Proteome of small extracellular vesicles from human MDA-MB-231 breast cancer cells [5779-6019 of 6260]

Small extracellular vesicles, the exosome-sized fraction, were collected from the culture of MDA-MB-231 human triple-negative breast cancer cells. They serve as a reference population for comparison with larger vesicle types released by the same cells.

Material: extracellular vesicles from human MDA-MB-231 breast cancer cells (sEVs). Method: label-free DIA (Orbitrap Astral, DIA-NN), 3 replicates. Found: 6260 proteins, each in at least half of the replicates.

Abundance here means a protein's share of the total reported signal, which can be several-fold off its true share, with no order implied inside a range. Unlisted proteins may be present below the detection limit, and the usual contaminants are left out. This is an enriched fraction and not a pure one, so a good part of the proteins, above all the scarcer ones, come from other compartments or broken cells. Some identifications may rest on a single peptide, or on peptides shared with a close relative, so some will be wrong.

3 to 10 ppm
gene_name	protein_name	usual_location
ABCB10	ATP-binding cassette sub-family B member 10, mitochondrial	mitochondrion
ACAA1	3-ketoacyl-CoA thiolase, peroxisomal	peroxisome
ACAD10	Acyl-CoA dehydrogenase family member 10	
ACSF3	Malonate--CoA ligase ACSF3, mitochondrial	mitochondrion
ACSS1	Acetyl-coenzyme A synthetase 2-like, mitochondrial	mitochondrion
ACTR6	Actin-related protein 6	cytoplasm and cytoskeleton
AGO3	Protein argonaute-3	cytoplasm and p-body
AGPS	Alkyldihydroxyacetonephosphate synthase, peroxisomal	peroxisome
AKR1C8	Aldo-keto reductase family 1 member C8	cytoplasm
AKTIP	AKT-interacting protein	cytoplasm and cell membrane
ALS2	Alsin	
ANGEL2	Protein angel homolog 2	
ARSB	Arylsulfatase B	lysosome and cell surface
ASDURF	ASNSD1 upstream open reading frame protein	cytoplasm
BTN2A2	Butyrophilin subfamily 2 member A2	membrane
BUD23	18S rRNA (guanine-N(7))-methyltransferase	nucleus and nucleoplasm
CAB39L	Calcium-binding protein 39-like	
CAMSAP2	Calmodulin-regulated spectrin-associated protein 2	cytoplasm and cytoskeleton
CD302	CD302 antigen	membrane and cell projection
CDIPT	CDP-diacylglycerol--inositol 3-phosphatidyltransferase	endoplasmic reticulum and cell membrane
CELSR2	Cadherin EGF LAG seven-pass G-type receptor 2	cell membrane
CETN2	Centrin-2	cytoplasm and cytoskeleton
CKMT2	Creatine kinase S-type, mitochondrial	mitochondrion
CNTNAP1	Contactin-associated protein 1	membrane and cell junction
COLEC12	Collectin-12	membrane
CSRP2	Cysteine and glycine-rich protein 2	nucleus
CYB5A	Cytochrome b5	endoplasmic reticulum and microsome membrane
DGUOK	Deoxyguanosine kinase, mitochondrial	mitochondrion
DIS3L	DIS3-like exonuclease 1	cytoplasm
DMAC2L	ATP synthase subunit s, mitochondrial	mitochondrion
DMD	Dystrophin	cell membrane and sarcolemma
ELOA	Elongin-A	nucleus
ENTREP3	Protein ENTREP3	membrane
FHIP1B	FHF complex subunit HOOK-interacting protein 1B	
FMC1	Protein FMC1 homolog	mitochondrion
GCC2	GRIP and coiled-coil domain-containing protein 2	cytoplasm and Golgi
GFM2	Ribosome-releasing factor 2, mitochondrial	mitochondrion
GLE1	mRNA export factor GLE1	nucleus and cytoplasm
GPC3	Glypican-3	cell membrane
HACE1	E3 ubiquitin-protein ligase HACE1	Golgi and cytoplasm
HERC3	Probable E3 ubiquitin-protein ligase HERC3	cytoplasm and cytoplasmic vesicle
HLA-F	HLA class I histocompatibility antigen, alpha chain F	cell membrane and early endosome membrane
HPF1	Histone PARylation factor 1	chromosome and nucleus
HUS1	Checkpoint protein HUS1	nucleus and cytoplasm
IQSEC2	IQ motif and SEC7 domain-containing protein 2	cytoplasm
ISCA2	Iron-sulfur cluster assembly 2 homolog, mitochondrial	mitochondrion
ITPR2	Inositol 1,4,5-trisphosphate-gated calcium channel ITPR2	endoplasmic reticulum and cytoplasmic vesicle
KIN	DNA/RNA-binding protein KIN17	nucleus and cytoplasm
KLHL5	Kelch-like protein 5	cytoplasm and cytoskeleton
LECT2	Leukocyte cell-derived chemotaxin-2	cytoplasm and secreted
LMBR1	Limb region 1 protein homolog	membrane
LRFN3	Leucine-rich repeat and fibronectin type-III domain-containing protein 3	cell membrane and cell projection
LY75	Lymphocyte antigen 75	membrane
MAN1A2	Mannosyl-oligosaccharide 1,2-alpha-mannosidase IB	Golgi
MB21D2	Nucleotidyltransferase MB21D2	
MFN1	Mitofusin-1	mitochondrion and cytoplasm
MIER1	Mesoderm induction early response protein 1	nucleus and cytoplasm
MIS12	Protein MIS12 homolog	chromosome and centromere
MLYCD	Malonyl-CoA decarboxylase, mitochondrial	cytoplasm and mitochondrion
MMAA	Methylmalonic aciduria type A protein, mitochondrial	mitochondrion and cytoplasm
MRPL10	Large ribosomal subunit protein uL10m	mitochondrion
MRPL23	Large ribosomal subunit protein uL23m	mitochondrion
MRPS6	Small ribosomal subunit protein bS6m	mitochondrion
MTARC2	Mitochondrial amidoxime reducing component 2	mitochondrion and peroxisome
MTO1	5-taurinomethyluridine-[tRNA] synthase subunit MTO1, mitochondrial	mitochondrion
MYL6B	Myosin light chain 6B	
NCOA7	Nuclear receptor coactivator 7	nucleus
NDE1	Nuclear distribution protein nudE homolog 1	cytoplasm and cytoskeleton
NUDT19	Acyl-coenzyme A diphosphatase NUDT19	peroxisome
PGAP2	Acyltransferase PGAP2	Golgi
PHPT1	14 kDa phosphohistidine phosphatase	cytoplasm
PKP1	Plakophilin-1	cell junction and desmosome
PLEK	Pleckstrin	
PLIN2	Perilipin-2	membrane and lipid droplet
POLB	DNA polymerase beta	nucleus and cytoplasm
PRKAR1B	cAMP-dependent protein kinase type I-beta regulatory subunit	cell membrane
PXDC1	PX domain-containing protein 1	
RC3H1	Roquin-1	cytoplasm and p-body
RIPK4	Receptor-interacting serine/threonine-protein kinase 4	cytoplasm and membrane
RPF1	Ribosome production factor 1	nucleus and nucleolus
RPS6KA5	Ribosomal protein S6 kinase alpha-5	nucleus and cytoplasm
S100A6	Protein S100-A6	nucleus and cytoplasm
SCFD2	Sec1 family domain-containing protein 2	
SEC11C	Signal peptidase complex catalytic subunit SEC11C	endoplasmic reticulum
SELENOF	Selenoprotein F	endoplasmic reticulum
SEZ6L2	Seizure 6-like protein 2	cell membrane and endoplasmic reticulum
SFXN2	Sideroflexin-2	mitochondrion
SIN3B	Paired amphipathic helix protein Sin3b	nucleus
SLC30A9	Proton-coupled zinc antiporter SLC30A9, mitochondrial	mitochondrion and nucleus
SLC39A3	Zinc transporter ZIP3	cell membrane and apical cell membrane
SMIM15	Small integral membrane protein 15	membrane
SOAT1	Sterol O-acyltransferase 1	endoplasmic reticulum
SOS2	Son of sevenless homolog 2	
SPARC	SPARC	secreted and extracellular space
SRR	Serine racemase	
SYNRG	Synergin gamma	cytoplasm and Golgi
TACO1	Translational activator of cytochrome c oxidase 1	mitochondrion
TAF5	Transcription initiation factor TFIID subunit 5	nucleus
TMCC3	Transmembrane and coiled-coil domain protein 3	endoplasmic reticulum
TMEM14C	Transmembrane protein 14C	mitochondrion
TMEM245	Transmembrane protein 245	membrane
TMEM259	Membralin	endoplasmic reticulum
TNK1	Non-receptor tyrosine-protein kinase TNK1	cytoplasm and membrane
TPST2	Protein-tyrosine sulfotransferase 2	Golgi
TRMT1L	tRNA (guanine(27)-N(2))-dimethyltransferase	nucleus and nucleolus
TTC19	Tetratricopeptide repeat protein 19, mitochondrial	mitochondrion
WAC	WW domain-containing adapter protein with coiled-coil	nucleus
WARS2	Tryptophan--tRNA ligase, mitochondrial	mitochondrion
ZDHHC2	Palmitoyltransferase ZDHHC2	postsynaptic density and postsynaptic recycling endosome membrane
ZIC1	Zinc finger protein ZIC 1	nucleus and cytoplasm
ZNF517	Zinc finger protein 517	nucleus

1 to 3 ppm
symbol	description	usual_location
ABT1	Activator of basal transcription 1	nucleus and nucleolus
ADAM22	Disintegrin and metalloproteinase domain-containing protein 22	cell membrane and cell projection
ALKBH1	Nucleic acid dioxygenase ALKBH1	nucleus and mitochondrion
ARL6	ADP-ribosylation factor-like protein 6	cell projection and cilium membrane
ARV1	Protein ARV1	endoplasmic reticulum
ATG101	Autophagy-related protein 101	cytoplasm and preautophagosomal structure
ATPAF1	ATP synthase mitochondrial F1 complex assembly factor 1	mitochondrion
BLOC1S5	Biogenesis of lysosome-related organelles complex 1 subunit 5	
BOLA2	BolA-like protein 2	cytoplasm and nucleus
C14orf119	Uncharacterized protein C14orf119	mitochondrion
CCNK	Cyclin-K	nucleus
CCPG1	Cell cycle progression protein 1	cytoplasmic granule membrane
CDAN1	Codanin-1	cytoplasm and nucleus
CDCA5	Sororin	nucleus and chromosome
CDK12	Cyclin-dependent kinase 12	nucleus
CHCHD6	MICOS complex subunit MIC25	mitochondrion
CLDN2	Claudin-2	cell junction and tight junction
CLK1	Dual specificity protein kinase CLK1	nucleus
CMC2	COX assembly mitochondrial protein 2 homolog	mitochondrion
COMMD1	COMM domain-containing protein 1	nucleus and cytoplasm
COX7A2L	Cytochrome c oxidase subunit 7A2-like, mitochondrial	mitochondrion
CYBC1	Cytochrome b-245 chaperone 1	endoplasmic reticulum
CYRIA	CYFIP-related Rac1 interactor A	membrane
DAPK2	Death-associated protein kinase 2	cytoplasm and cytoplasmic vesicle
DNAJB14	DnaJ homolog subfamily B member 14	endoplasmic reticulum and nucleus
DPAGT1	UDP-N-acetylglucosamine--dolichyl-phosphate N-acetylglucosaminephosphotransferase	endoplasmic reticulum
DYNC1I1	Cytoplasmic dynein 1 intermediate chain 1	cytoplasm and chromosome
EDEM1	ER degradation-enhancing alpha-mannosidase-like protein 1	endoplasmic reticulum
EFHD1	EF-hand domain-containing protein D1	mitochondrion
EOGT	EGF domain-specific O-linked N-acetylglucosamine transferase	endoplasmic reticulum
EPHX4	Epoxide hydrolase 4	membrane
FAM168B	Myelin-associated neurite-outgrowth inhibitor	cytoplasm and perinuclear region
FBN1	Fibrillin-1	secreted and extracellular space
FKTN	Ribitol-5-phosphate transferase FKTN	Golgi and cytoplasm
FNDC3A	Fibronectin type-III domain-containing protein 3A	Golgi
GALNS	N-acetylgalactosamine-6-sulfatase	lysosome
GARRE1	Granule associated Rac and RHOG effector protein 1	cytoplasm and p-body
GATD3	Glutamine amidotransferase-like class 1 domain-containing protein 3, mitochondrial	mitochondrion
GINS3	DNA replication complex GINS protein PSF3	nucleus and chromosome
GPATCH11	G patch domain-containing protein 11	chromosome and centromere
GTPBP3	5-taurinomethyluridine-[tRNA] synthase subunit GTPB3, mitochondrial	mitochondrion and cytoplasm
GTPBP6	Putative GTP-binding protein 6	
GTPBP8	GTP-binding protein 8	
HIVEP2	Transcription factor HIVEP2	nucleus
HMGN2	Non-histone chromosomal protein HMG-17	nucleus and cytoplasm
ICAM4	Intercellular adhesion molecule 4	cell membrane and secreted
INPP1	Inositol polyphosphate 1-phosphatase	
ISCU	Iron-sulfur cluster assembly enzyme ISCU	mitochondrion and cytoplasm
KCNH2	Voltage-gated inwardly rectifying potassium channel KCNH2	cell membrane
KCTD20	BTB/POZ domain-containing protein KCTD20	cytoplasm
KIFC2	Kinesin-like protein KIFC2	cytoplasm and cytoskeleton
KIFC3	Kinesin-like protein KIFC3	cell junction and adherens junction
L3HYPDH	Trans-3-hydroxy-L-proline dehydratase	
LACC1	Purine nucleoside phosphorylase LACC1	cytoplasm and nucleus
LACTB2	Endoribonuclease LACTB2	mitochondrion
LFNG	Beta-1,3-N-acetylglucosaminyltransferase lunatic fringe	Golgi
LGMN	Legumain	lysosome
LPGAT1	Acyl-CoA:lysophosphatidylglycerol acyltransferase 1	endoplasmic reticulum
LXN	Latexin	cytoplasm
MAF1	Repressor of RNA polymerase III transcription MAF1 homolog	nucleus and cytoplasm
MAPK9	Mitogen-activated protein kinase 9	cytoplasm and nucleus
MAU2	MAU2 chromatid cohesion factor homolog	nucleus and nucleoplasm
MCFD2	Multiple coagulation factor deficiency protein 2	endoplasmic reticulum and Golgi
MED13	Mediator of RNA polymerase II transcription subunit 13	nucleus
MNAT1	CDK-activating kinase assembly factor MAT1	nucleus
MORF4L1	Mortality factor 4-like protein 1	nucleus
MRPL40	Large ribosomal subunit protein mL40	mitochondrion
MRPS12	Small ribosomal subunit protein uS12m	mitochondrion
MRPS18B	Small ribosomal subunit protein mS40	mitochondrion
MRPS25	Small ribosomal subunit protein mS25	mitochondrion
MRPS30	Large ribosomal subunit protein mL65	mitochondrion
MRPS9	Small ribosomal subunit protein uS9m	mitochondrion
MST1	Hepatocyte growth factor-like protein	secreted
NAA20	N-alpha-acetyltransferase 20	cytoplasm and nucleus
NOS1AP	Carboxyl-terminal PDZ ligand of neuronal nitric oxide synthase protein	cell projection and filopodium
NSD2	Histone-lysine N-methyltransferase NSD2	nucleus and chromosome
NSUN6	tRNA (cytosine(72)-C(5))-methyltransferase NSUN6	cytoplasm
NUDT14	Uridine diphosphate glucose pyrophosphatase NUDT14	cytoplasm
OTULINL	Inactive ubiquitin thioesterase OTULINL	cytoplasm and endoplasmic reticulum
PDE6D	Retinal rod rhodopsin-sensitive cGMP 3',5'-cyclic phosphodiesterase subunit delta	cytoplasm and cytosol
PDK2	[Pyruvate dehydrogenase (acetyl-transferring)] kinase isozyme 2, mitochondrial	mitochondrion
PEX16	Peroxisomal membrane protein PEX16	peroxisome
PHLPP1	PH domain leucine-rich repeat-containing protein phosphatase 1	cytoplasm and membrane
PHYHIP	Phytanoyl-CoA hydroxylase-interacting protein	
PKD2	Polycystin-2	cell projection and cilium membrane
PLXDC2	Plexin domain-containing protein 2	membrane
PM20D1	N-fatty-acyl-amino acid synthase/hydrolase PM20D1	secreted
PPAN	Suppressor of SWI4 1 homolog	nucleus and nucleolus
PPTC7	Protein phosphatase PTC7 homolog	mitochondrion
PRTG	Protogenin	membrane
PTCD1	Pentatricopeptide repeat-containing protein 1, mitochondrial	mitochondrion
REPIN1	DNA-binding protein REPIN1	nucleus and cytoplasm
RHBDD2	Rhomboid domain-containing protein 2	Golgi
RNASEH2C	Ribonuclease H2 subunit C	nucleus
RNF10	E3 ubiquitin-protein ligase RNF10	cytoplasm and nucleus
ROMO1	Reactive oxygen species modulator 1	mitochondrion
RPUSD3	Mitochondrial mRNA pseudouridine synthase RPUSD3	mitochondrion
RRS1	Ribosome biogenesis regulatory protein homolog	nucleus and nucleolus
RTF2	Replication termination factor 2	chromosome
SAMD4A	Protein Smaug homolog 1	cytoplasm and cell projection
SARDH	Sarcosine dehydrogenase, mitochondrial	mitochondrion
SELENOI	Ethanolaminephosphotransferase 1	endoplasmic reticulum
SERPINA12	Serpin A12	secreted
SLC47A1	Multidrug and toxin extrusion protein 1	cell membrane and apical cell membrane
SNX14	Sorting nexin-14	lysosome and late endosome membrane
SPN	Leukosialin	membrane and cell projection
SPOCK2	Testican-2	secreted and extracellular space
SQLE	Squalene monooxygenase	microsome membrane and endoplasmic reticulum
STAU2	Double-stranded RNA-binding protein Staufen homolog 2	cytoplasm and nucleus
STBD1	Starch-binding domain-containing protein 1	preautophagosomal structure membrane and endoplasmic reticulum
STK17B	Serine/threonine-protein kinase 17B	nucleus and cell membrane
TASOR	Protein TASOR	nucleus and chromosome
TBC1D7	TBC1 domain family member 7	lysosome and cytoplasmic vesicle
TCP11L1	T-complex protein 11-like protein 1	
TCTN1	Tectonic-1	cytoplasm and cytoskeleton
TCTN3	Tectonic-3	membrane
TFPI2	Tissue factor pathway inhibitor 2	secreted
TMEM201	Transmembrane protein 201	nucleus and cytoplasm
TOX4	TOX high mobility group box family member 4	nucleus and chromosome
TP53I3	Quinone oxidoreductase PIG3	
TRIM27	Zinc finger protein RFP	nucleus and cytoplasm
UBP1	Upstream-binding protein 1	nucleus
VEZT	Vezatin	cell membrane and cell projection
VWA8	von Willebrand factor A domain-containing protein 8	mitochondrion and peroxisome
WWC2	Protein WWC2	cytoplasm and cytosol
XPC	DNA repair protein complementing XP-C cells	nucleus and chromosome
YY1	Transcriptional repressor protein YY1	nucleus
ZBTB8OS	Protein archease	
ZDHHC3	Palmitoyltransferase ZDHHC3	Golgi
ZER1	Protein zer-1 homolog	